Hydroxysteroid 17-beta dehydrogenase 4 (HSD17B4) in Sus scrofa

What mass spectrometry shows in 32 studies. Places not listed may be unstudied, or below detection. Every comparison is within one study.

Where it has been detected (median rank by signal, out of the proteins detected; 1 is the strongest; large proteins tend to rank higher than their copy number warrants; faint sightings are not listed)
  kidney — rank 41 of 3300 (1 study)
  anterior pituitary cells — rank 140 of 6400 (1 study)
  liver — rank 110 of 3700 (2 studies, 45 to 180)
  granulosa cells — rank 140 of 3700 (2 studies, 75 to 200)
  breast — rank 280 of 2200 (1 study)
  jejunum — rank 390 of 3500 (1 study)
  oocytes — rank 300 of 1700 (1 study)
  endometrium — rank 570 of 5100 (1 study)
  skeletal muscle — rank 510 of 3000 (1 study)
  ileum — rank 530 of 3300 (1 study)
  right ventricle — rank 720 of 5000 (1 study)
  left ventricle — rank 720 of 5000 (1 study)
  IPEC-J2 cells — rank 460 of 2000 (1 study)
  IPEC-J2 cells (Sus scrofa with Salmonella enterica) — rank 470 of 2100 (1 study)
  cecum — rank 620 of 3500 (1 study)
  glomerulus — rank 380 of 1400 (1 study)
  pancreatic ductal organoids — rank 950 of 8300 (1 study)
  left atrium — rank 760 of 5200 (1 study)
  stomach pylorus — rank 600 of 3000 (1 study)
  jejunum — rank 410 of 1300 (1 study)
  caudate nucleus — rank 820 of 5100 (1 study)
  heart — rank 450 of 1400 (1 study)
  cerebral cortex — rank 870 of 4600 (1 study)
  right atrium — rank 930 of 5200 (1 study)
  proximal colon — rank 790 of 3500 (1 study)
  distal colon — rank 770 of 3200 (1 study)
  stomach fundus — rank 690 of 2400 (1 study)
  duodenum — rank 860 of 3500 (1 study)
  longissimus dorsi muscle — rank 1100 of 5100 (1 study)
  artery — rank 720 of 2100 (1 study)
  jejunum (Sus scrofa domesticus with Porcine epidemic diarrhea virus) — rank 590 of 1300 (1 study)
  airway leukocytes — rank 830 of 2400 (1 study)
  lung upper lobe — rank 990 of 2900 (1 study)
  lung lower lobe — rank 1100 of 3200 (1 study)
  lung — rank 1300 of 4600 (1 study)
  lung — rank 1300 of 4200 (2 studies, 1100 to 1500)
  heart left ventricle — rank 1000 of 2400 (2 studies, 780 to 1200)
  small intestine submucosa — rank 810 of 1300 (1 study)
  peripheral blood mononuclear cells — rank 1200 of 2800 (1 study)
  pancreas — rank 1900 of 6500 (2 studies, 1700 to 2100)
  heart — rank 1200 of 2400 (1 study)

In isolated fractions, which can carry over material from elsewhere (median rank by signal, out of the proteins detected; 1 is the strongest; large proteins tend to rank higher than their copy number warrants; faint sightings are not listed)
  liver, microsomes — rank 89 of 1600 (1 study)
  liver, cytosol — rank 140 of 1300 (1 study)
  kidney, cytosol — rank 230 of 1600 (1 study)
  liver, microsomes — rank 250 of 1800 (1 study)
  breast, decellularized extracellular matrix — rank 250 of 1300 (1 study)
  artery, decellularized extracellular matrix — rank 520 of 2400 (1 study)

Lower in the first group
  PEDV infection vs uninfected control — jejunum of 7-day-old piglets — 1.8x (n=7)

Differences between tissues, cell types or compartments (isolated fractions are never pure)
  jejunum vs proximal colon — gastrointestinal mucus of adult pig — 1.5x higher (n=3)